OGN – Mimecan in Canis lupus

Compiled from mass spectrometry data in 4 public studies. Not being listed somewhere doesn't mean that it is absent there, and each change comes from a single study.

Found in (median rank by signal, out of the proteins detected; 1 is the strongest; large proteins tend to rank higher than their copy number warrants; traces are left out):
  mammary gland stroma  #11 of 160 (1 study)
  mammary tumor  #46 of 2000 (1 study)
  cerebrospinal fluid  #70 of 1000 (1 study)
  bone  #76 of 110 (1 study)

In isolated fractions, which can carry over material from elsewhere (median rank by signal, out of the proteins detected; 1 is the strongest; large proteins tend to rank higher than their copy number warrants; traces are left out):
  cerebrospinal fluid, SEC fraction 4  #82 of 1100 (1 study)
  cerebrospinal fluid, depleted of abundant proteins  #85 of 1100 (1 study)
  cerebrospinal fluid, extracellular vesicles  #98 of 1300 (1 study)
  cerebrospinal fluid, SEC fraction 5  #150 of 1200 (1 study)

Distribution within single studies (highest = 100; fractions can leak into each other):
  fractions of cerebrospinal fluid: whole 100, SEC fraction 4 85, depleted of abundant proteins 78, extracellular vesicles 58, down to SEC fraction 5 23

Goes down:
  cancer-associated stroma vs matched normal stroma [laser-capture microdissected stroma of canine simple mammary carcinoma tissue]: 6.5× (n=14)

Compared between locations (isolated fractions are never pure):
  SEC fraction 3 (EV-enriched) vs intact CSF [pooled cerebrospinal fluid from dogs]: 1.7× lower (n=3)
  SEC fraction 3 vs SEC fraction 5 [pooled cerebrospinal fluid from dogs]: 2× higher (n=3)